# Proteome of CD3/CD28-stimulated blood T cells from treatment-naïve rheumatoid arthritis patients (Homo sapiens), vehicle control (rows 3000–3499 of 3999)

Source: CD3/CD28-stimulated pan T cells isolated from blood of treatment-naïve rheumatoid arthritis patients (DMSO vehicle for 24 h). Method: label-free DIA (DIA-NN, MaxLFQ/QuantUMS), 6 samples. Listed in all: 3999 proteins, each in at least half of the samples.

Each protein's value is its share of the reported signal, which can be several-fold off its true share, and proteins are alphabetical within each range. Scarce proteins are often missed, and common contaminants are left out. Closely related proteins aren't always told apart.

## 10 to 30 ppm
Aldehyde dehydrogenase X, mitochondrial (ALDH1B1); Rabankyrin-5 (ANKFY1); Ankyrin repeat domain-containing protein 17 (ANKRD17); Activating signal cointegrator 1 complex subunit 2 (ASCC2); Probable bifunctional dTTP/UTP pyrophosphatase/methyltransferase protein (ASMTL); Phospholipid-transporting ATPase IF (ATP11B); Sodium/potassium-transporting ATPase subunit beta-1 (ATP1B1); Methylglutaconyl-CoA hydratase, mitochondrial (AUH); BAG family molecular chaperone regulator 2 (BAG2); Carbonic anhydrase 5B, mitochondrial (CA5B); Caspase-4 (CASP4); E3 ubiquitin-protein ligase CBL (CBL); Coiled-coil domain-containing protein 88B (CCDC88B); Cyclin-K (CCNK); Cyclin-L1 (CCNL1); Chromodomain-helicase-DNA-binding protein 8 (CHD8); Citramalyl-CoA lyase, mitochondrial (CLYBL); Carnitine O-palmitoyltransferase 2, mitochondrial (CPT2); Quinone oxidoreductase-like protein 1 (CRYZL1); Cytoplasmic tRNA 2-thiolation protein 1 (CTU1); Protein CUSTOS (CUSTOS).
Lariat debranching enzyme (DBR1); DDB1- and CUL4-associated factor 7 (DCAF7); DENN domain-containing protein 1C (DENND1C); DnaJ homolog subfamily A member 4 (DNAJA4); Dual specificity protein phosphatase 4 (DUSP4); Early endosome antigen 1 (EEA1); Probable RNA-binding protein EIF1AD (EIF1AD); ETS-related transcription factor Elf-1 (ELF1); Elongator complex protein 3 (ELP3); Endoplasmic reticulum membrane protein complex subunit 7 (EMC7); Enolase-phosphatase E1 (ENOPH1); Histone-lysine N-methyltransferase EZH2 (EZH2); Protein furry homolog-like (FRYL); Fascin (FSCN1); Polypeptide N-acetylgalactosaminyltransferase 2 (GALNT2); Glutamate--cysteine ligase catalytic subunit (GCLC); N-acetylglucosamine-6-sulfatase (GNS); GPN-loop GTPase 1 (GPN1); E3 ubiquitin-protein ligase HECTD1 (HECTD1); Hypoxia-inducible factor 1-alpha inhibitor (HIF1AN); HIRA-interacting protein 3 (HIRIP3).
Abasic site processing protein HMCES (HMCES); Integrator complex subunit 7 (INTS7); Interferon regulatory factor 9 (IRF9); Inositol-3-phosphate synthase 1 (ISYNA1); Leucine--tRNA ligase, mitochondrial (LARS2); Low-density lipoprotein receptor (LDLR); Lymphotoxin-beta (LTB); Lumican (LUM); Lysophospholipase-like protein 1 (LYPLAL1); Dual specificity mitogen-activated protein kinase kinase 4 (MAP2K4); M-phase phosphoprotein 8 (MPHOSPH8); 55 kDa erythrocyte membrane protein (MPP1); Large ribosomal subunit protein bL21m (MRPL21); Large ribosomal subunit protein mL40 (MRPL40); Small ribosomal subunit protein mS25 (MRPS25); Cytochrome b (MT-CYB); Mitochondrial carrier homolog 1 (MTCH1); 5-formyltetrahydrofolate cyclo-ligase (MTHFS); E3 ubiquitin-protein ligase MYCBP2 (MYCBP2); N-acylethanolamine-hydrolyzing acid amidase (NAAA); Nuclear factor of activated T-cells, cytoplasmic 1 (NFATC1).
OCIA domain-containing protein 2 (OCIAD2); Origin recognition complex subunit 1 (ORC1); Origin recognition complex subunit 2 (ORC2); Oxysterol-binding protein-related protein 3 (OSBPL3); mRNA (2'-O-methyladenosine-N(6)-)-methyltransferase (PCIF1); Protein disulfide-isomerase A5 (PDIA5); Glycerol-3-phosphate phosphatase (PGP); Pleckstrin homology domain-containing family F member 2 (PLEKHF2); Phosphomevalonate kinase (PMVK); Prosaposin (PSAP); Proline-serine-threonine phosphatase-interacting protein 1 (PSTPIP1); Receptor-type tyrosine-protein phosphatase eta (PTPRJ); Pyrin and HIN domain-containing protein 1 (PYHIN1); Transcriptional regulator QRICH1 (QRICH1); Ras-related protein Rab-37 (RAB37); Ras-related protein Rab-43 (RAB43); Rab5 GDP/GTP exchange factor (RABGEF1); Regulator of G-protein signaling 14 (RGS14); E3 ubiquitin-protein ligase RING2 (RNF2); mRNA-capping enzyme (RNGTT); RING1 and YY1-binding protein (RYBP).
SR-related and CTD-associated factor 8 (SCAF8); Protein transport protein Sec24A (SEC24A); ADP/ATP translocase 1 (SLC25A4); High affinity cationic amino acid transporter 1 (SLC7A1); Sphingomyelin phosphodiesterase 4 (SMPD4); Vinexin (SORBS3); Nuclear autoantigen Sp-100 (SP100); Splicing regulatory glutamine/lysine-rich protein 1 (SREK1); Syntaxin-7 (STX7); Protein TASOR (TASOR); V-type proton ATPase 116 kDa subunit a 3 (TCIRG1); Telomere length regulation protein TEL2 homolog (TELO2); Terminal nucleotidyltransferase 4B (TENT4B); Protein THEMIS2 (THEMIS2); Mitochondrial import inner membrane translocase subunit Tim17-B (TIMM17B); TRAF2 and NCK-interacting protein kinase (TNIK); Torsin-1A (TOR1A); Trafficking protein particle complex subunit 2-like protein (TRAPPC2L); Trafficking protein particle complex subunit 9 (TRAPPC9); Testis-specific Y-encoded-like protein 2 (TSPYL2); Thioredoxin reductase 2, mitochondrial (TXNRD2).
Ubiquitin domain-containing protein UBFD1 (UBFD1); Vacuolar protein sorting-associated protein 18 homolog (VPS18); AN1-type zinc finger protein 1 (ZFAND1); Zinc finger protein 148 (ZNF148); E3 ubiquitin-protein ligase ZNF598 (ZNF598).

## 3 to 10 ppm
Alanine--tRNA ligase, mitochondrial (AARS2); Multidrug resistance-associated protein 1 (ABCC1); Active breakpoint cluster region-related protein (ABR); Acetyl-CoA carboxylase 1 (ACACA); Short/branched chain specific acyl-CoA dehydrogenase, mitochondrial (ACADSB); Actin-related protein 10 (ACTR10); ATPase family gene 2 protein homolog A (AFG2A); Arf-GAP domain and FG repeat-containing protein 2 (AGFG2); Aryl hydrocarbon receptor (AHR); A-kinase anchor protein 17A (AKAP17A); Aldehyde dehydrogenase, mitochondrial (ALDH2); Aldehyde dehydrogenase family 3 member A2 (ALDH3A2); Delta-1-pyrroline-5-carboxylate dehydrogenase, mitochondrial (ALDH4A1).
RNA demethylase ALKBH5 (ALKBH5); Anaphase-promoting complex subunit 7 (ANAPC7); DNA dC->dU-editing enzyme APOBEC-3D (APOBEC3D); Apolipoprotein L3 (APOL3); Arf-GAP with Rho-GAP domain, ANK repeat and PH domain-containing protein 1 (ARAP1); ADP-ribosylation factor GTPase-activating protein 1 (ARFGAP1); Brefeldin A-inhibited guanine nucleotide-exchange protein 2 (ARFGEF2); Armadillo repeat-containing protein 1 (ARMC1); Argininosuccinate synthase (ASS1); Ubiquitin-like-conjugating enzyme ATG3 (ATG3); Cysteine protease ATG4B (ATG4B); Atlastin-2 (ATL2); ATP synthase peripheral stalk subunit d, mitochondrial (ATP5PD).
Phospholipid-transporting ATPase IA (ATP8A1); Transcriptional regulator ATRX (ATRX); Ataxin-2 (ATXN2); Breakpoint cluster region protein (BCR); Dual E2 ubiquitin-conjugating enzyme/E3 ubiquitin-protein ligase BIRC6 (BIRC6); Polycomb complex protein BMI-1 (BMI1); Bisphosphoglycerate mutase (BPGM); Nucleosome-remodeling factor subunit BPTF (BPTF); Bromodomain-containing protein 3 (BRD3); Breast cancer metastasis-suppressor 1 (BRMS1); Ashwin (C2orf49); Calumenin (CALU); Calcium/calmodulin-dependent protein kinase type 1D (CAMK1D).
Caspase-2 (CASP2); Coiled-coil and C2 domain-containing protein 1A (CC2D1A); Coiled-coil and C2 domain-containing protein 1B (CC2D1B); Coiled-coil domain-containing protein 12 (CCDC12); Coiled-coil domain-containing protein 134 (CCDC134); Coiled-coil domain-containing protein 137 (CCDC137); Cyclin-H (CCNH); Cyclin-T1 (CCNT1); CD177 antigen (CD177); Translation initiation factor eIF2 assembly protein (CDC123); Cyclin-dependent kinase 4 (CDK4); Ceramide transfer protein (CERT1); Liver carboxylesterase 1 (CES1).
Craniofacial development protein 1 (CFDP1); Small ribosomal subunit protein mS37 (CHCHD1); Chromodomain-helicase-DNA-binding protein 3 (CHD3); Cip1-interacting zinc finger protein (CIZ1); Chloride intracellular channel protein 4 (CLIC4); Lipid scramblase CLPTM1L (CLPTM1L); CNK3/IPCEF1 fusion protein (CNK3/IPCEF1/IPCEF1); Conserved oligomeric Golgi complex subunit 1 (COG1); Coilin (COIL); Collagen alpha-2(VI) chain (COL6A2); 2-methoxy-6-polyprenyl-1,4-benzoquinol methylase, mitochondrial (COQ5); Atypical kinase COQ8A, mitochondrial (COQ8A); Cytochrome c oxidase subunit 7A2, mitochondrial (COX7A2).
Lambda-crystallin homolog (CRYL1); Cleavage stimulation factor subunit 2 tau variant (CSTF2T); RNA polymerase II subunit A C-terminal domain phosphatase (CTDP1); CTD small phosphatase-like protein 2 (CTDSPL2); CXXC-type zinc finger protein 1 (CXXC1); Drebrin (DBN1); DDB1- and CUL4-associated factor 8 (DCAF8); mRNA-decapping enzyme 1A (DCP1A); DNA damage-binding protein 2 (DDB2); Protein DDI1 homolog 2 (DDI2); C-myc promoter-binding protein (DENND4A); DnaJ homolog subfamily C member 10 (DNAJC10); DnaJ homolog subfamily C member 17 (DNAJC17).
2-(3-amino-3-carboxypropyl)histidine synthase subunit 1 (DPH1); tRNA-dihydrouridine(20) synthase [NAD(P)+]-like (DUS2); Protein ecdysoneless homolog (ECD); Eukaryotic translation elongation factor 1 epsilon-1 (EEF1E1); EGF-containing fibulin-like extracellular matrix protein 1 (EFEMP1); Elongation factor-like GTPase 1 (EFL1); E3 SUMO-protein ligase EGR2 (EGR2); ELMO domain-containing protein 2 (ELMOD2); ER membrane protein complex subunit 6 (EMC6); Epithelial membrane protein 3 (EMP3); Cytosolic endo-beta-N-acetylglucosaminidase (ENGASE); Band 4.1-like protein 2 (EPB41L2); GTPase Era, mitochondrial (ERAL1).
General transcription and DNA repair factor IIH helicase subunit XPD (ERCC2); Enhancer of rudimentary homolog (ERH); 3'-5' exoribonuclease 1 (ERI1); Erlin-1 (ERLIN1); Electron transfer flavoprotein-ubiquinone oxidoreductase, mitochondrial (ETFDH); Exocyst complex component 5 (EXOC5); Exocyst complex component 7 (EXOC7); Protein FAM114A2 (FAM114A2); Protein FAM133B (FAM133B); Fructose-1,6-bisphosphatase 1 (FBP1); F-box/WD repeat-containing protein 11 (FBXW11); Ficolin-1 (FCN1); FYVE, RhoGEF and PH domain-containing protein 3 (FGD3).
Acidic fibroblast growth factor intracellular-binding protein (FIBP); Mitochondrial fission 1 protein (FIS1); FK506-binding protein 15 (FKBP15); Fructosamine-3-kinase (FN3K); Forkhead box protein O1 (FOXO1); Alpha-ketoglutarate-dependent dioxygenase FTO (FTO); mRNA export factor GLE1 (GLE1); Glutamine synthetase (GLUL); Glucocorticoid modulatory element-binding protein 1 (GMEB1); GMP reductase 1 (GMPR); Guanine nucleotide-binding protein G(z) subunit alpha (GNAZ); Guanine nucleotide-binding protein subunit beta-like protein 1 (GNB1L); Dihydroxyacetone phosphate acyltransferase (GNPAT).
Glucosamine 6-phosphate N-acetyltransferase (GNPNAT1); Golgin subfamily A member 2 (GOLGA2); Vesicle transport protein GOT1B (GOLT1B); Golgi-associated PDZ and coiled-coil motif-containing protein (GOPC); G-patch domain and KOW motifs-containing protein (GPKOW); General transcription factor 3C polypeptide 4 (GTF3C4); Protein deacetylase HDAC6 (HDAC6); Histone deacetylase 7 (HDAC7); HLA class II histocompatibility antigen, DQ beta 1 chain (HLA-DQB1); HLA class II histocompatibility antigen, DR alpha chain (HLA-DRA); Putative heat shock protein HSP 90-alpha A4 (HSP90AA4P); Huntingtin (HTT); Interleukin-9 (IL9).
Inosine-5'-monophosphate dehydrogenase 1 (IMPDH1); Inositol polyphosphate-4-phosphatase type I A (INPP4A); Inositol polyphosphate 5-phosphatase K (INPP5K); Integrator complex subunit 1 (INTS1); Integrator complex subunit 4 (INTS4); Integrator complex subunit 5 (INTS5); Integrator complex subunit 9 (INTS9); Interleukin-1 receptor-associated kinase 4 (IRAK4); Interferon regulatory factor 8 (IRF8); Inositol 1,4,5-trisphosphate-gated calcium channel ITPR2 (ITPR2); Junctional adhesion molecule C (JAM3); Histone acetyltransferase KAT8 (KAT8); BTB/POZ domain-containing protein KCTD12 (KCTD12).
Lysine-specific demethylase 2A (KDM2A); Lysine-specific demethylase 3B (KDM3B); Uncharacterized protein KIAA1143 (KIAA1143); Kinesin-like protein KIF13B (KIF13B); Kinesin-like protein KIF21A (KIF21A); Kinesin light chain 2 (KLC2); Krueppel-like factor 16 (KLF16); Kelch-like protein 11 (KLHL11); Endoribonuclease LACTB2 (LACTB2); Leukocyte immunoglobulin-like receptor subfamily B member 3 (LILRB3); Leupaxin (LPXN); E3 ubiquitin-protein ligase listerin (LTN1); m-AAA protease-interacting protein 1, mitochondrial (MAIP1).
Mucosa-associated lymphoid tissue lymphoma translocation protein 1 (MALT1); E3 ubiquitin-protein ligase MARCHF5 (MARCHF5); Mannan-binding lectin serine protease 1 (MASP1); Methyl-CpG-binding domain protein 3 (MBD3); Mediator of RNA polymerase II transcription subunit 1 (MED1); Mediator of RNA polymerase II transcription subunit 23 (MED23); Myocyte-specific enhancer factor 2D (MEF2D); Major facilitator superfamily domain-containing protein 10 (MFSD10); Transport and Golgi organization protein 1 homolog (MIA3); Macrophage migration inhibitory factor (MIF); GATOR2 complex protein MIOS (MIOS); Protein MIX23 (MIX23); Mixed lineage kinase domain-like protein (MLKL).
Malonyl-CoA decarboxylase, mitochondrial (MLYCD); Methylmalonic aciduria type A protein, mitochondrial (MMAA); Corrinoid adenosyltransferase MMAB (MMAB); MMS19 nucleotide excision repair protein homolog (MMS19); Mortality factor 4-like protein 2 (MORF4L2); Mitochondrial pyruvate carrier 2 (MPC2); Large ribosomal subunit protein uL13m (MRPL13); Large ribosomal subunit protein uL16m (MRPL16); Large ribosomal subunit protein uL30m (MRPL30); Large ribosomal subunit protein bL32m (MRPL32); Large ribosomal subunit protein bL35m (MRPL35); Large ribosomal subunit protein mL51 (MRPL51); Small ribosomal subunit protein uS11m (MRPS11).
Small ribosomal subunit protein bS21m (MRPS21); Small ribosomal subunit protein mS27 (MRPS27); Large ribosomal subunit protein mL65 (MRPS30); Mitochondrial fission process protein 1 (MTFP1); Myotubularin (MTM1); Phosphatidylinositol-3,5-bisphosphate 3-phosphatase MTMR6 (MTMR6); Serine/threonine-protein kinase mTOR (MTOR); Myeloid differentiation primary response protein MyD88 (MYD88); Unconventional myosin-IXb (MYO9B); SOSS complex subunit B1 (NABP2); NAD kinase 2, mitochondrial (NADK2); Condensin-2 complex subunit D3 (NCAPD3); Neutrophil cytosol factor 1 (NCF1/NCF1B).
Nck-associated protein 1 (NCKAP1); Nuclear receptor corepressor 1 (NCOR1); Nucleoporin NDC1 (NDC1); Cytochrome c oxidase subunit NDUFA4 (NDUFA4); NADH dehydrogenase [ubiquinone] 1 beta subcomplex subunit 4 (NDUFB4); Nucleolus and neural progenitor protein (NEPRO); Nucleoside diphosphate kinase 3 (NME3); Nitric oxide-associated protein 1 (NOA1); Nucleolar protein 8 (NOL8); Non-structural maintenance of chromosomes element 4 homolog A (NSMCE4A); 5'(3')-deoxyribonucleotidase, cytosolic type (NT5C); N-terminal Xaa-Pro-Lys N-methyltransferase 1 (NTMT1); NEDD8 ultimate buster 1 (NUB1).
Cytosolic Fe-S cluster assembly factor NUBP1 (NUBP1); Protein numb homolog (NUMB); Nucleoporin Nup43 (NUP43); 2'-5'-oligoadenylate synthase-like protein (OASL); Protein odr-4 homolog (ODR4); Olfactomedin-4 (OLFM4); Origin recognition complex subunit 3 (ORC3); Origin recognition complex subunit 5 (ORC5); Ubiquitin thioesterase otulin (OTULIN); Esterase OVCA2 (OVCA2); 3-oxoacyl-[acyl-carrier-protein] synthase, mitochondrial (OXSM); Protein PALS2 (PALS2); PAN2-PAN3 deadenylation complex subunit PAN3 (PAN3).
Pantothenate kinase 2, mitochondrial (PANK2); Poly(ADP-ribose) glycohydrolase (PARG); Protein mono-ADP-ribosyltransferase PARP4 (PARP4); Protein PAT1 homolog 1 (PATL1); PAX3- and PAX7-binding protein 1 (PAXBP1); Pericentriolar material 1 protein (PCM1); Ethanolamine-phosphate cytidylyltransferase (PCYT2); Programmed cell death protein 5 (PDCD5); Retinal rod rhodopsin-sensitive cGMP 3',5'-cyclic phosphodiesterase subunit delta (PDE6D); [Pyruvate dehydrogenase (acetyl-transferring)] kinase isozyme 1, mitochondrial (PDK1); Peroxisomal membrane protein PEX16 (PEX16); PHD finger protein 14 (PHF14); Lysine-specific demethylase PHF2 (PHF2).
PH-interacting protein (PHIP); GPI-anchor transamidase component PIGT (PIGT); Phosphatidylinositol 4,5-bisphosphate 3-kinase catalytic subunit gamma isoform (PIK3CG); 1-phosphatidylinositol 4,5-bisphosphate phosphodiesterase gamma-2 (PLCG2); 5'-3' exonuclease PLD3 (PLD3); Pleckstrin homology domain-containing family A member 1 (PLEKHA1); Arginine/serine-rich protein PNISR (PNISR); Bifunctional polynucleotide phosphatase/kinase (PNKP); Pyridoxine-5'-phosphate oxidase (PNPO); Protein POF1B (POF1B); DNA polymerase alpha catalytic subunit (POLA1); DNA-directed RNA polymerase II subunit RPB7 (POLR2G); DNA-directed RNA polymerase III subunit RPC5 (POLR3E).
Nuclear envelope pore membrane protein POM 121C (POM121C); POU domain, class 2, transcription factor 1 (POU2F1); Protein phosphatase methylesterase 1 (PPME1); Palmitoyl-protein thioesterase 1 (PPT1); Phosphatidylinositol 3,4,5-trisphosphate-dependent Rac exchanger 1 protein (PREX1); DNA primase large subunit (PRIM2); 5'-AMP-activated protein kinase subunit gamma-1 (PRKAG1); Protein kinase C iota type (PRKCI); Protein kinase C theta type (PRKCQ); Pre-mRNA-splicing factor 18 (PRPF18); Protein PRRC2A (PRRC2A); Proteasome activator complex subunit 4 (PSME4); Proteasome assembly chaperone 2 (PSMG2).
Receptor-type tyrosine-protein phosphatase alpha (PTPRA); Protein tyrosine phosphatase receptor type C-associated protein (PTPRCAP); Pyridine nucleotide-disulfide oxidoreductase domain-containing protein 1 (PYROXD1); Ras-related protein Rab-6B (RAB6B); Rap1 GTPase-activating protein 2 (RAP1GAP2); RNA-binding protein 33 (RBM33); RNA binding motif protein, X-linked-like-1 (RBMXL1); Transcription factor RelB (RELB); MHC class II regulatory factor RFX1 (RFX1); Ras and Rab interactor 3 (RIN3); Ribosomal oxygenase 1 (RIOX1); Regulator of microtubule dynamics protein 3 (RMDN3); Ribonuclease 7 (RNASE7).
E3 ubiquitin-protein ligase RNF113A (RNF113A); Ribosomal protein S6 kinase alpha-5 (RPS6KA5); Regulatory-associated protein of mTOR (RPTOR); Ras-related protein R-Ras (RRAS); RUS family member 1 (RUSF1); Sterile alpha motif domain-containing protein 9 (SAMD9); Histone deacetylase complex subunit SAP30 (SAP30); NAD(+) hydrolase SARM1 (SARM1); Selenocysteine lyase (SCLY); Succinate dehydrogenase cytochrome b560 subunit, mitochondrial (SDHC); Protein sel-1 homolog 1 (SEL1L); P-selectin (SELP); Histone-lysine N-methyltransferase SETD1A (SETD1A).
Sideroflexin-2 (SFXN2); Endophilin-A2 (SH3GL1); SHC-transforming protein 1 (SHC1); SH3KBP1-binding protein 1 (SHKBP1); Leucine-rich repeat protein SHOC-2 (SHOC2); Sigma non-opioid intracellular receptor 1 (SIGMAR1); Superkiller complex protein 2 (SKIC2); SLAIN motif-containing protein 2 (SLAIN2); Solute carrier family 25 member 32 (SLC25A32); Long-chain fatty acid transport protein 4 (SLC27A4); Adenosine 3'-phospho 5'-phosphosulfate transporter 1 (SLC35B2); Sodium-coupled neutral amino acid symporter 1 (SLC38A1); Pre-mRNA-splicing factor SLU7 (SLU7).
Stromal membrane-associated protein 1 (SMAP1); SWI/SNF-related matrix-associated actin-dependent regulator of chromatin subfamily A-like protein 1 (SMARCAL1); Structural maintenance of chromosomes protein 6 (SMC6); Vacuolar-sorting protein SNF8 (SNF8); Sorting nexin-27 (SNX27); Nuclear body protein SP140 (SP140); Transcription factor Sp2 (SP2); C-Jun-amino-terminal kinase-interacting protein 4 (SPAG9); Msx2-interacting protein (SPEN); Protein SPT2 homolog (SPTY2D1); SRSF protein kinase 2 (SRPK2); RNA polymerase II subunit A C-terminal domain phosphatase SSU72 (SSU72); Stomatin-like protein 2, mitochondrial (STOML2).
Syntaxin-5 (STX5); Sin3 histone deacetylase corepressor complex component SDS3 (SUDS3); Inactive C-alpha-formylglycine-generating enzyme 2 (SUMF2); Supervillin (SVIL); Tyrosine-protein kinase SYK (SYK); Nesprin-1 (SYNE1); Nesprin-3 (SYNE3); Synaptotagmin-like protein 1 (SYTL1); Synaptotagmin-like protein 4 (SYTL4); Transcription initiation factor TFIID subunit 5 (TAF5); Deoxyribonuclease TATDN1 (TATDN1); TBC1 domain family member 10B (TBC1D10B); TBC1 domain family member 5 (TBC1D5).
Tubulin-specific chaperone C (TBCC); TATA box-binding protein-like 1 (TBPL1); Tectonin beta-propeller repeat-containing protein 1 (TECPR1); Protein THEM6 (THEM6); Probable tRNA(His) guanylyltransferase (THG1L); Transmembrane protein 128 (TMEM128); Transmembrane protein 160 (TMEM160); Putative divalent cation/proton antiporter TMEM165 (TMEM165); Transmembrane protein 214 (TMEM214); Transmembrane protein 87A (TMEM87A); TNFAIP3-interacting protein 1 (TNIP1); Torsin-4A (TOR4A); TOX high mobility group box family member 3 (TOX3/TOX4).
Tropomyosin alpha-1 chain (TPM1); TNF receptor-associated factor 2 (TRAF2); Trafficking protein particle complex subunit 11 (TRAPPC11); Tripartite motif-containing protein 26 (TRIM26); Zinc finger protein RFP (TRIM27); E3 ubiquitin-protein ligase TRIM33 (TRIM33); Activating signal cointegrator 1 (TRIP4); tRNA (uracil-5-)-methyltransferase homolog A (TRMT2A); Tumor susceptibility gene 101 protein (TSG101); Tetratricopeptide repeat protein 5 (TTC5); Transcription termination factor 2 (TTF2); Gamma-tubulin complex component 2 (TUBGCP2); Gamma-tubulin complex component 3 (TUBGCP3).
Thioredoxin domain-containing protein 17 (TXNDC17); Thymidine phosphorylase (TYMP); Ubiquitin-conjugating enzyme E2 K (UBE2K); Ubiquitin-conjugating enzyme E2 Q1 (UBE2Q1); Ubiquitin conjugation factor E4 A (UBE4A); UBX domain-containing protein 4 (UBXN4); UBX domain-containing protein 6 (UBXN6); Ubiquitin carboxyl-terminal hydrolase isozyme L5 (UCHL5); UDP-glucose 6-dehydrogenase (UGDH); Nucleolar pre-ribosomal-associated protein 1 (URB1); Ubiquitin carboxyl-terminal hydrolase 19 (USP19); Ubiquitin carboxyl-terminal hydrolase 3 (USP3); Ubiquitin carboxyl-terminal hydrolase 36 (USP36).
Ubiquitin carboxyl-terminal hydrolase 8 (USP8); Vesicle-associated membrane protein 2 (VAMP2); Vitamin D3 receptor (VDR); Protein virilizer homolog (VIRMA); Vacuolar protein sorting-associated protein 45 (VPS45); von Willebrand factor A domain-containing protein 5A (VWA5A); Wings apart-like protein homolog (WAPL); Tryptophan--tRNA ligase, mitochondrial (WARS2); WASH complex subunit 4 (WASHC4); WD repeat-containing protein 11 (WDR11); WD repeat-containing protein 48 (WDR48); WD repeat-containing protein 70 (WDR70); WD repeat-containing protein 89 (WDR89).
WD repeat-containing protein 91 (WDR91); Lymphotactin (XCL1/XCL2); DNA repair protein complementing XP-A cells (XPA); Exportin-4 (XPO4); Exportin-6 (XPO6); Protein YIF1B (YIF1B); Zinc finger and BTB domain-containing protein 7A (ZBTB7A); Zinc finger CCCH domain-containing protein 13 (ZC3H13); Zinc finger CCCH domain-containing protein 7A (ZC3H7A); Zinc finger protein 428 (ZNF428); Zinc finger protein 638 (ZNF638); NFX1-type zinc finger-containing protein 1 (ZNFX1); Zinc finger ZZ-type and EF-hand domain-containing protein 1 (ZZEF1).